**Mus musculus Cdca5 Sororin**

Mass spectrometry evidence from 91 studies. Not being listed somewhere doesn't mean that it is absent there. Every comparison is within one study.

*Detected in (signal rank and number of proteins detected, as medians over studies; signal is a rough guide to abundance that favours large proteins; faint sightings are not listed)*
* Th17 cells; #1700 of 6000 (1 study)
* pluripotent stem cells; #2100 of 7000 (1 study)
* NIH-3T3 cells; #2400 of 6200 (2 studies, 1500 to 3200)
* MII oocytes; #2300 of 5200 (2 studies, 1400 to 3200)
* mIMCD-3 cells; #2200 of 4700 (1 study)
* embryonic stem cells; #2500 of 5400 (16 studies, middle half 2300 to 3000)
* CD8+ T cells; #3200 of 6800 (5 studies, 2700 to 4400)
* lymph node T cells; #3300 of 7000 (1 study)
* immortalized bone marrow-derived macrophages; #2800 of 5100 (1 study)
* hematopoietic progenitor cells; #3200 of 6600 (1 study)
* CD4+ T cells; #3300 of 6600 (4 studies, 2900 to 3900)
* T cells; #3600 of 7400 (1 study)
* MutuDC cells; #3500 of 6400 (1 study)
* anterior presomitic mesoderm; #3900 of 7500 (1 study)
* somites; #3900 of 7500 (1 study)
* retinal progenitor cells; #3100 of 4700 (1 study)
* ML-1 cells; #3800 of 7000 (1 study)
* B cells; #4000 of 7500 (1 study)
* J774A.1 cells; #3600 of 5900 (1 study)
* lung adenocarcinoma cells; #3600 of 5500 (1 study)
* posterior presomitic mesoderm; #4200 of 7400 (1 study)
* Th2 cells; #4200 of 7200 (2 studies, 3600 to 4800)
* gastruloids; #3700 of 5500 (1 study)
* B16-F10 cells; #4300 of 7400 (1 study)
* embryo; #3700 of 5400 (2 studies, 3500 to 4000)
* Neuro-2a cells; #4300 of 7200 (2 studies, 4200 to 4500)
* CGR8 cells; #4000 of 6000 (1 study)
* AML cells; #3800 of 5600 (1 study)
* bone marrow-derived macrophages; #4600 of 7800 (1 study)
* head; #4000 of 5800 (1 study)
* hepatoma cells; #4900 of 8600 (1 study)
* muscle stem cells; #4400 of 6900 (1 study)
* E0771 cells; #4100 of 6000 (1 study)
* spleen; #4800 of 8300 (2 studies)
* mast cells; #4400 of 6600 (1 study)
* embryonic fibroblasts; #4500 of 6500 (3 studies, 2700 to 4500)
* cytotoxic T cells; #4600 of 6800 (2 studies, 4600 to 4700)
* blood progenitor cells; #5100 of 8300 (1 study)
* spinal cord stem cell cultures; #5000 of 7700 (1 study)

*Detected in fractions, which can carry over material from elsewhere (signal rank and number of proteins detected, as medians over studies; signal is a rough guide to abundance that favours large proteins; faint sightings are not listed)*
* embryonic stem cells, chromatin; #470 of 4200 (3 studies, 440 to 1200)
* pluripotent stem cells, chromatin; #600 of 5600 (1 study)
* embryonic fibroblasts, chromatin gradient fraction 2; #430 of 1900 (1 study)
* embryonic stem cells, nucleus; #1100 of 4900 (2 studies, 840 to 1300)

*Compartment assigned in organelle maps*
* nuclear chromatin; E14TG2a cells
* chromatin; E14TG2a cells

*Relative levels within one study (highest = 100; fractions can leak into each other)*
* MII oocytes 100, late 1-cell embryo 80, blastocyst 51, late 2-cell embryo 42, down to 8-cell embryo 26
* fractions of neural stem cells: nucleus 100, whole 33, cytosol 14

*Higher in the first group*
* LPS and IL-4 (24 h) vs naive [CD19+ B cells sorted from lymph nodes of adult C57BL/6 mice]: quantified only in LPS + IL-4 (n=3)
* anti-CD40 + IL-4 (40 h) vs naive [B cells purified from lymph nodes of adult C57BL/6 mice]: quantified only in CD40 + IL-4 (n=3)
* anti-IgM (40 h) vs naive [B cells purified from lymph nodes of adult C57BL/6 mice]: quantified only in IgM (n=3)
* anti-IgM + anti-CD40 (40 h) vs naive [B cells purified from lymph nodes of adult C57BL/6 mice]: quantified only in IgM + CD40 (n=3)
* anti-IgM + anti-CD40 + IL-4 (40 h) vs naive [B cells purified from lymph nodes of adult C57BL/6 mice]: quantified only in IgM + CD40 + IL-4 (n=3)
* anti-IgM + IL-4 (40 h) vs naive [B cells purified from lymph nodes of adult C57BL/6 mice]: quantified only in IgM + IL-4 (n=3)
* Acly shRNA knockdown vs control [mouse C3H10T1/2 cells]: 2.2-fold (n=3)
* late G1 (high phospho-Rb) vs G0/early G1 (low phospho-Rb) [activated OT-1 CD8 T cells expanded in culture from mouse lymph nodes, fixed and sorted by cell cycle phase]: 2.6-fold (n=3)
* S phase vs late G1 phase [activated OT-1 CD8 T cells expanded in culture from mouse lymph nodes, fixed and sorted by cell cycle phase]: 2.5-fold (n=3)
* G2 and M phase vs late G1 phase [activated OT-1 CD8 T cells expanded in culture from mouse lymph nodes, fixed and sorted by cell cycle phase]: 2.5-fold (n=3)
* CD3/CD28 stimulation for 48 h vs not stimulated, Foxk1 knockout [CD8+ T cells from wild-type mice]: quantified only in KO 48 h (n=4)
* CYLD-deficient vs wild-type, day 4 of reprogramming [mouse embryonic fibroblasts and early iPSC colonies during reprogramming with Yamanaka factors]: 2.3-fold (n=3)
* day 3 vs day 0 of reprogramming, CYLD-deficient [mouse embryonic fibroblasts and early iPSC colonies during reprogramming with Yamanaka factors]: 1.6-fold (n=3)
* epiblast-like cells (48 h differentiation) vs naive embryonic stem cells, both wild type [epiblast-like cells differentiated for 48 h from mouse J1 embryonic stem cells vs naive mouse J1 embryonic stem cells cultured in 2i/LIF]: 1.8-fold (n=3)
* 6-AN/Cys@ZIF-8 (24 h) vs untreated [mouse Hepa1-6 hepatoma cells]: 2-fold (n=4)
* wild-type Citrobacter rodentium infection vs uninfected [intestinal epithelial cells isolated from the colon of mice]: 2.3-fold (n=2)
* osmotic stress (sucrose 450 mosm/L, 24 h) vs control medium, both mock transfected [mouse embryonic fibroblast (MEF) cells]: 2.6-fold (n=5)
* S phase vs G1 phase [mouse NIH3T3 fibroblasts, fixed and sorted by cell cycle phase]: 7.8-fold (n=4)
* G2 and M phase vs G1 phase [mouse NIH3T3 fibroblasts, fixed and sorted by cell cycle phase]: 9.1-fold (n=4)

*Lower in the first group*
* Myc knockout vs control [splenic follicular B cells from mice, sorted and activated in culture with anti-IgM and IL-4 for 24 h]: 2.5-fold (n=3)
* rapamycin vs no rapamycin, both with anti-IgM + anti-CD40 + IL-4 [primary B cells from mouse lymph nodes, activated in culture]: 12-fold (n=3)
* TLR9 ligand added vs none, in wild-type B cells stimulated with anti-IgM and anti-CD40 [splenic CD23+ B cells from mice, purified and stimulated in vitro]: 2.3-fold (n=4)
* TLR9 ligand added vs none, in Rock1 knockout B cells stimulated with anti-IgM and anti-CD40 [splenic CD23+ B cells from mice, purified and stimulated in vitro]: 2.5-fold (n=4)
* midostaurin (100 nM, 24 h) vs untreated [subcellular fractions of mouse Ba/F3 cells expressing FLT3-ITD in the juxtamembrane domain]: 3.1-fold (n=4)
* Compound 27 Elovl1 inhibitor (7 days) vs vehicle [membrane fraction of bone marrow cells from INR leukemic mice co-cultured with bone marrow endothelial cells]: quantified only in 7 d vehicle (n=3)
* CD3/CD28 activation for 48 h vs non-stimulated, empty vector [primary CD4+ T cells from mice transduced with an empty vector]: 1.6-fold (n=4)
* cycloheximide (12 h) vs untreated (12 h) [cultured early preimplantation embryos of mice]: quantified only in Control 12 h (n=2)
* 2iL to serum/LIF for 7 days vs 2iL [mouse E14Tg2a embryonic stem cells]: 1.6-fold (n=3)
* catalytic-mutant LSD1 (A540E/K662A) rescue vs Lsd1 knockout [mouse CCE embryonic stem cells]: 1.5-fold (n=4)
* LPS (6 h) vs untreated [immortalised bone marrow-derived macrophages (iBMDM) from mice, control sgRNA]: 1.7-fold (n=4)
* late 2-cell embryo vs late 1-cell embryo [mouse oocytes and preimplantation embryos]: 1.9-fold (n=3)
* IgE and IL-33 vs untreated [cultured primary mouse mast cells]: 1.6-fold (n=4)
* IL-4 and IL-33 vs untreated [cultured primary mouse mast cells]: 2-fold (n=4)
* IgE, IL-4 and IL-33 vs untreated [cultured primary mouse mast cells]: 3-fold (n=4)
* CpG vs mock [MutuDC dendritic cell line from mouse]: 2.6-fold (n=3)
* LPS vs untreated, in ROSA control knockout cells [RAW264.7-Dox-Cas9 mouse macrophage cells with Cas9 induced by doxycycline]: 3.7-fold (n=3)
* zygotene vs leptotene spermatocytes [sorted male germ cells from mouse testis]: quantified only in Leptotene (n=3)
* retinoic acid (36 h) vs untreated [in vitro cultured undifferentiated spermatogonia from mouse testis]: 1.6-fold (n=3)
* 4 weeks vs 1 week of age [spleen of C57BL/6J mice]: 2.4-fold (n=10)
* 8 weeks vs 4 weeks of age [spleen of C57BL/6J mice]: 1.8-fold (n=10)
* IL-1β and IL-23 (psoriatic) vs IL-7 alone (homeostatic) [in vitro-expanded IL-17-producing γδ T cells from mouse lymph nodes]: 1.8-fold (n=12)

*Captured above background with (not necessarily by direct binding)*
* EdU pulse-chase (2 h) vs DMSO control with 2 h chase [streptavidin pull-downs of EdU-labelled DNA-bound proteins from murine polyomavirus-infected C57 mouse embryonic fibroblasts]: quantified only in Chase EdU (n=5)
* CBX1 reader-BASU pull-down vs nuclear BASU alone [streptavidin pull-downs of nuclear lysates from mouse embryonic stem cells expressing BASU-tagged constructs]: 4.1-fold (n=4)
* CBX7 reader-BASU pull-down vs nuclear BASU alone [streptavidin pull-downs of nuclear lysates from mouse embryonic stem cells expressing BASU-tagged constructs]: 3.6-fold (n=4)
* CBX7-TAF3 dual reader-BASU pull-down vs nuclear BASU alone [streptavidin pull-downs of nuclear lysates from mouse embryonic stem cells expressing BASU-tagged constructs]: 2.2-fold (n=4)
* MBD1 MBD reader-BASU pull-down vs nuclear BASU alone [streptavidin pull-downs of nuclear lysates from mouse embryonic stem cells expressing BASU-tagged constructs]: 2.8-fold (n=4)
* MCM2-TurboID pull-down vs control [streptavidin pull-downs of biotinylated proteins from S-phase synchronized mouse NIH3T3 cells]: quantified only in MCM2 (n=2)
* POLE3-TurboID pull-down vs control [streptavidin pull-downs of biotinylated proteins from S-phase synchronized mouse NIH3T3 cells]: quantified only in POLE3 (n=2)
* POLE4-TurboID pull-down vs control [streptavidin pull-downs of biotinylated proteins from S-phase synchronized mouse NIH3T3 cells]: quantified only in POLE4 (n=2)

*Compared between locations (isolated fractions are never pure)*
* nucleus vs whole cell input [mouse neural stem cells]: 3-fold higher (n=4)
* nucleus vs cytosol [mouse neural stem cells]: 6.9-fold higher (n=4)

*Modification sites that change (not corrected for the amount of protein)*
* S151 phosphorylation (Q9CPY3): ruxolitinib and EPO vs EPO alone, wild-type JAK2 [mouse Ba/F3 pro-B cells expressing JAK2]: 5.2-fold lower (n=4)
* S222 phosphorylation (Q9CPY3): etoposide (0.5 µM, 4 h) vs untreated [mouse embryonic stem cells grown in SILAC medium]: 2.5-fold lower (n=2)
* S222 phosphorylation (Q9CPY3): day 3 vs day 1 after plating, wild-type Erk1 [mouse NIH3T3 cell clones stably expressing human Erk1]: 6-fold lower (n=3)
* S222 phosphorylation (Q9CPY3): day 3 vs day 1 after plating, Erk1 R84H [mouse NIH3T3 cell clones stably expressing human Erk1]: 2.8-fold lower (n=3)